**Probable ATP-citrate synthase subunit 1 (B14D6.310) in Neurospora crassa [Q8X097]**

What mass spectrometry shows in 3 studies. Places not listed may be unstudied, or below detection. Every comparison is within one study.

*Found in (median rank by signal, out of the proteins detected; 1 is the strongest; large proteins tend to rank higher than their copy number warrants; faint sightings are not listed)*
- mycelium	no. 16 of 3600 (1 study)
- cultured cells	no. 64 of 3200 (2 studies, 18 to 110)
- conidia	no. 160 of 3600 (1 study)